## GATB Glutamyl-tRNA(Gln) amidotransferase subunit B, mitochondrial, Homo sapiens (entries 1 to 209 of 418)

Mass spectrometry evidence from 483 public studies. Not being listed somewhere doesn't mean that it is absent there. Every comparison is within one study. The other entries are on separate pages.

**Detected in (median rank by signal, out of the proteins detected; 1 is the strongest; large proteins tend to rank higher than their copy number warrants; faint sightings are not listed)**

- lymphoma cell lines [#320 of 9100 (1 study)]
- MDA-MB-435 cells [#850 of 2000 (1 study)]
- OV231 cells [#1600 of 7200 (1 study)]
- SW1463 cells [#1800 of 8600 (1 study)]
- BT-20 cells [#1700 of 8100 (1 study)]
- N/TERT-1 keratinocytes [#1800 of 6900 (1 study)]
- Caco-2 cells [#1800 of 7100 (2 studies, 440 to 3200)]
- tumor pericytes [#1600 of 5600 (1 study)]
- Mast97 cells [#2100 of 8700 (1 study)]
- proximal tubular epithelial cells [#1800 of 6400 (1 study)]
- colon goblet cells [#1900 of 6800 (1 study)]
- PEO1 cells [#1900 of 6300 (1 study)]
- MAST109 cells [#2300 of 8700 (1 study)]
- Burkitt lymphoma tumor [#1700 of 4900 (1 study)]
- KCNR cells [#2400 of 8700 (1 study)]
- RMG-1 cells [#1300 of 2500 (1 study)]
- LNCaP AI cells [#2200 of 6700 (1 study)]
- luminal progenitor cells [#2000 of 5800 (1 study)]
- kidney tubules [#1900 of 5000 (1 study)]
- BE(2)-C cells [#2300 of 7400 (1 study)]
- pancreatic stroma [#2000 of 5300 (1 study)]
- OCI-Ly1 cells [#2400 of 7900 (1 study)]
- KM12SM cells [#2200 of 6700 (1 study)]
- Huh7 cells (Homo sapiens with Severe acute respiratory syndrome coronavirus 2) [#2400 of 7600 (1 study)]
- 293T cells (Homo sapiens with Severe acute respiratory syndrome coronavirus 2) [#2500 of 7600 (1 study)]
- cultured adipocytes [#2200 of 6000 (1 study)]
- valve interstitial cells [#2500 of 7600 (1 study)]
- transplanted colon organoids [#2000 of 4700 (1 study)]
- OV81.2 cells [#2500 of 7200 (1 study)]
- MIA PaCa-2 cells [#2400 of 6900 (4 studies, 2100 to 4400)]
- Huh7 cells [#2600 of 7500 (8 studies, middle half 2300 to 4000)]
- 293T cells [#2600 of 7600 (1 study)]
- Huh7 cells (Homo sapiens with MERS coronavirus) [#2500 of 6900 (1 study)]
- colon organoids [#2600 of 7500 (1 study)]
- Flp-In T-REx 293 cells [#2800 of 8300 (1 study)]
- liver spheroids [#2400 of 5900 (1 study)]
- H1299 cells [#2700 of 7500 (2 studies, 2500 to 2900)]
- KM12 cells [#2000 of 4300 (1 study)]
- SU.86.86 cells [#2800 of 7900 (1 study)]
- A2780 cells [#2700 of 7300 (3 studies, 2300 to 4100)]
- fibroblasts (Homo sapiens with Human betaherpesvirus 5) [#2600 of 6900 (1 study)]
- prefrontal cortex [#3000 of 8500 (1 study)]
- exocrine pancreas parenchyma [#2500 of 5900 (1 study)]
- SK-MEL-28 cells [#3400 of 11000 (1 study)]
- HD-MB03 cells [#2100 of 4300 (2 studies, 2000 to 2300)]
- GSC456 glioblastoma stem cells [#2700 of 7000 (1 study)]
- limbal epithelial stem cells [#2100 of 4100 (1 study)]
- MFM223 and MDA-MB-231 cells [#2700 of 6900 (1 study)]
- A431 cells [#2900 of 8000 (2 studies, 2400 to 3400)]
- pancreatic cancer cells [#2500 of 5900 (2 studies, 1200 to 3800)]
- HT-1080 cells [#3000 of 8500 (2 studies, 2600 to 3400)]
- embryoid bodies [#2800 of 7200 (1 study)]
- mesenchymal stem cells [#2700 of 6800 (1 study)]
- BT12 cells [#1600 of 2400 (1 study)]
- Kasumi-1 cells [#2100 of 4200 (3 studies, 1500 to 4100)]
- OVCAR-3 cells [#3100 of 8700 (2 studies, 2200 to 4000)]
- SaOS-2 cells [#2800 of 7000 (1 study)]
- right atrium [#2400 of 5200 (2 studies, 2300 to 2500)]
- SK-BR-3 cells [#2500 of 5600 (1 study)]
- KURAMOCHI cells [#2400 of 5100 (1 study)]
- SK-N-BE(2) cells [#2800 of 6600 (2 studies, 2600 to 3000)]
- HepG2 cells [#2800 of 6400 (18 studies, middle half 2100 to 3400)]
- BT-474 cells [#2600 of 5800 (4 studies, 2000 to 3900)]
- SEM cells [#3100 of 8100 (1 study)]
- HCT116 cells [#2800 of 6500 (20 studies, middle half 2500 to 3300)]
- left ventricle [#2600 of 5600 (2 studies, 2400 to 2800)]
- MEG-01 cells [#3000 of 7300 (2 studies, 2500 to 3500)]
- RKO cells [#3000 of 7100 (4 studies, 2000 to 3600)]
- brain organoids (Homo sapiens with Oropouche virus) [#2500 of 5200 (1 study)]
- kidney tubulointerstitium [#2900 of 6800 (1 study)]
- JHOC-5 cells [#2900 of 6900 (2 studies, 2600 to 3200)]
- bladder cancer cell lines [#2500 of 4900 (1 study)]
- IGROV1 cells [#2600 of 5200 (1 study)]
- Calu-3 cells [#3100 of 7400 (2 studies, 2800 to 3300)]
- KM12L4a cells [#2700 of 5600 (1 study)]
- LS180 cells [#3800 of 11000 (1 study)]
- KYSE-270 cells [#3300 of 8300 (1 study)]
- Ishikawa cells [#3000 of 6800 (1 study)]
- 22Rv1 cells [#2900 of 6300 (4 studies, 2700 to 3500)]
- induced pluripotent stem cells [#3200 of 7700 (12 studies, middle half 2800 to 3900)]
- Caco-2 cells (Homo sapiens with Severe acute respiratory syndrome coronavirus 2) [#3100 of 7400 (1 study)]
- HEK293T cells (Homo sapiens with Severe acute respiratory syndrome coronavirus 2) [#2700 of 5200 (1 study)]
- SUM159PT cells [#2900 of 6400 (2 studies, 2500 to 3400)]
- RCC4 cells [#2900 of 6300 (1 study)]
- prostate cancer organoids [#3100 of 7100 (1 study)]
- CD4+ T cells [#3200 of 7700 (2 studies, 2300 to 4200)]
- WM239A cells [#3100 of 7200 (1 study)]
- MCF10A cells [#3100 of 7200 (5 studies, 2300 to 4300)]
- heart left ventricle [#3100 of 6800 (2 studies, 2600 to 3500)]
- ovarian clear cell carcinoma cells [#2900 of 6100 (1 study)]
- K562 cells [#3100 of 7000 (15 studies, middle half 2900 to 4400)]
- Merkel cell carcinoma xenograft tumor (Homo sapiens with Mus musculus) [#3900 of 11000 (1 study)]
- SH-SY5Y cells [#3400 of 8000 (10 studies, middle half 3200 to 3800)]
- BLM cells [#3300 of 7700 (1 study)]
- RD cells [#3300 of 7700 (2 studies, 2600 to 4100)]
- prostate cancer cells [#3700 of 9600 (1 study)]
- left atrium [#2800 of 5300 (1 study)]
- HL-60 cells [#2900 of 5700 (3 studies, 2400 to 3400)]
- synovial membrane [#3200 of 7000 (1 study)]
- iPSC-derived microglia [#3100 of 6700 (2 studies, 3100 to 3200)]
- myocardium [#3000 of 6000 (1 study)]
- breast tumor [#2600 of 4600 (1 study)]
- DLD-1 cells [#3400 of 7800 (4 studies, 2500 to 4200)]
- Ramos cells [#3100 of 6600 (3 studies, 2600 to 3400)]
- renal proximal tubular epithelial cells [#3100 of 6400 (1 study)]
- NCI-H929 cells [#3600 of 8500 (1 study)]
- HEK293 cells [#3300 of 7100 (27 studies, middle half 2800 to 3800)]
- 1321N1 cells [#4000 of 11000 (1 study)]
- mammary epithelial and breast cancer cell lines [#2500 of 4300 (1 study)]
- hepatocytes [#2600 of 4700 (2 studies, 2600 to 2700)]
- HepAD38 cells [#2600 of 4400 (1 study)]
- T-REx-293 cells [#3700 of 8900 (1 study)]
- MD55A3 cells [#3400 of 7700 (1 study)]
- TT cells [#3500 of 8100 (1 study)]
- cultured breast cell line [#3300 of 6900 (1 study)]
- HT-29 cells [#3600 of 8300 (4 studies, 1900 to 4500)]
- lung adenocarcinoma cells [#3300 of 7100 (2 studies, 1700 to 4900)]
- renal proximal tubular epithelial cells (Homo sapiens with BK polyomavirus) [#3100 of 6400 (1 study)]
- HEK293T cells [#3200 of 6700 (24 studies, middle half 2800 to 3500)]
- SK-MEL-2 cells [#3200 of 6600 (1 study)]
- Ewing sarcoma xenograft tumors (Homo sapiens with Mus musculus) [#3000 of 5600 (1 study)]
- SCaBER cells [#2900 of 5400 (1 study)]
- Calu-3 cells (Homo sapiens with Severe acute respiratory syndrome coronavirus 2) [#3400 of 7400 (3 studies, 3200 to 3800)]
- KM12C cells [#3300 of 6800 (1 study)]
- BT-549 cells [#3300 of 7000 (3 studies, 3000 to 3900)]
- JJN-3 cells [#3700 of 8400 (1 study)]
- NCI-H1975 cells [#3500 of 7900 (1 study)]
- CD4+ CAR-T cells [#2800 of 5100 (1 study)]
- A549-ACE2 cells [#3000 of 5700 (2 studies, 2600 to 3500)]
- HAP1 cells [#3400 of 7100 (9 studies, middle half 2500 to 4400)]
- ES-2 cells [#2800 of 4800 (1 study)]
- choroid plexus organoids [#3200 of 6300 (1 study)]
- HFFF2 cells (Homo sapiens with Human betaherpesvirus 5) [#3300 of 6800 (1 study)]
- A549-ACE2 cells (Homo sapiens with Severe acute respiratory syndrome coronavirus 2) [#3100 of 5700 (2 studies, 2700 to 3400)]
- LS174T cells [#3100 of 6000 (1 study)]
- induced neurons [#3500 of 7600 (3 studies, 3300 to 5300)]
- HEK293 Flp-In cells [#3700 of 8400 (1 study)]
- D283 Med cells [#4000 of 9600 (1 study)]
- DAOY cells [#3400 of 7000 (1 study)]
- kidney [#3000 of 5400 (2 studies, 2700 to 3300)]
- foreskin fibroblasts [#3500 of 7200 (1 study)]
- LS1034 cells [#3600 of 7900 (1 study)]
- HaCaT cells (Homo sapiens with Human alphaherpesvirus 1) [#3100 of 5800 (1 study)]
- MDA-MB-231-LM2 cells [#3100 of 5600 (1 study)]
- osteosarcoma cells [#3500 of 7100 (1 study)]
- SW620 cells [#3400 of 6800 (3 studies, 3200 to 4400)]
- HCT-15 cells [#3200 of 5900 (2 studies, 2700 to 3700)]
- umbilical vein endothelial cells [#3300 of 6500 (1 study)]
- AML cells [#3300 of 6200 (2 studies, 2600 to 3900)]
- stem cell-derived islets [#2800 of 4700 (1 study)]
- hESC-derived organoids [#3500 of 7200 (1 study)]
- pancreatic islets [#3200 of 5800 (2 studies, 2600 to 3800)]
- Panc-1 cells [#3700 of 7800 (3 studies, 500 to 4800)]
- iPSC-derived cardiomyocytes [#3300 of 6200 (3 studies, 2500 to 3800)]
- CD8+ CAR-T cells [#3400 of 6400 (1 study)]
- Huh7 cells (Homo sapiens with SARS coronavirus) [#3400 of 6500 (1 study)]
- fibroblasts [#3600 of 7200 (2 studies, 3300 to 3900)]
- liver [#3500 of 6600 (2 studies, 2600 to 4300)]
- giant cell tumor of bone cells [#3600 of 7000 (1 study)]
- iPSC-derived astrocytes [#3300 of 6000 (2 studies, 2800 to 3800)]
- RH36 cells [#2800 of 4300 (1 study)]
- iPSC-derived cardiac cells [#3500 of 6800 (1 study)]
- OVSAHO cells [#3000 of 5000 (1 study)]
- induced hepatocytes [#3300 of 5900 (1 study)]
- QBI-293 cells [#3600 of 7000 (1 study)]
- RC-K8 cells [#3800 of 7800 (1 study)]
- hippocampus [#3100 of 5300 (1 study)]
- esophagus [#3300 of 5900 (2 studies, 2800 to 3900)]
- LP-1 cells [#3900 of 8100 (1 study)]
- NALM-6 cells [#3900 of 8100 (1 study)]
- iPSC-derived neural cells [#3900 of 8300 (1 study)]
- patient-derived tumoroids [#3500 of 6600 (1 study)]
- Hs 578T cells [#3300 of 5600 (2 studies, 3200 to 3300)]
- HSMM-C3 cells [#2800 of 4100 (1 study)]
- K029A cells [#3600 of 6600 (1 study)]
- SNU-423 cells [#3600 of 6600 (1 study)]
- medulloblastoma tumor [#4000 of 8300 (1 study)]
- retinal pigment epithelium [#3700 of 7100 (1 study)]
- LNCaP cells [#3600 of 6400 (4 studies, 2900 to 4600)]
- cardiac organoids [#3200 of 5100 (2 studies, 2200 to 4100)]
- A375 cells [#4000 of 8000 (5 studies, 3600 to 5400)]
- iPSC-derived neurons [#3900 of 7600 (2 studies, 2300 to 5500)]
- Hep3B2.1-7 cells [#3600 of 6600 (1 study)]
- occipital artery [#2900 of 4200 (1 study)]
- SK-N-BE(2) cells (Homo sapiens with Human alphaherpesvirus 3) [#3400 of 5600 (1 study)]
- MM.1S cells [#3600 of 6400 (4 studies, 2800 to 4100)]
- colorectal tumor [#4500 of 10000 (1 study)]
- neural progenitor cells [#3800 of 7300 (3 studies, 2700 to 3900)]
- brain [#3300 of 5500 (2 studies, 3000 to 3700)]
- U-87 MG cells [#4000 of 7900 (2 studies, 3900 to 4100)]
- H441 cells [#4000 of 7700 (2 studies, 3900 to 4000)]
- NIH:OVCAR-3 cells [#3200 of 4900 (1 study)]
- HFFF2 cells [#3700 of 6700 (1 study)]
- SK-OV-3 cells [#3200 of 4900 (1 study)]
- T47D cells [#3400 of 5700 (4 studies, 3000 to 4300)]
- HaCaT cells [#4200 of 8400 (3 studies, 3200 to 4400)]
- nasal epithelium ALI culture [#3000 of 4300 (1 study)]
- bone marrow mesenchymal stem cells [#3800 of 7100 (1 study)]
- PLB-985 cells [#3500 of 5900 (1 study)]
- T cells [#3000 of 4400 (1 study)]
- gastric cancer cell lines [#4000 of 7500 (1 study)]
- MDA-MB-468 cells [#3800 of 6700 (3 studies, 2800 to 4500)]
- A549 cells (Homo sapiens with Human adenovirus C serotype 5) [#3400 of 5600 (1 study)]
- fibroblasts (Homo sapiens with human cytomegalovirus) [#3700 of 6600 (1 study)]
- placenta barrier model [#3900 of 7200 (1 study)]
- HCCLM3 cells [#3500 of 5800 (1 study)]
- iPSC-derived dopaminergic neurons [#4300 of 8800 (1 study)]
- OCI-AML3 cells [#3300 of 5200 (2 studies, 2600 to 4100)]
- Jurkat cells [#4000 of 7500 (9 studies, middle half 3100 to 4200)]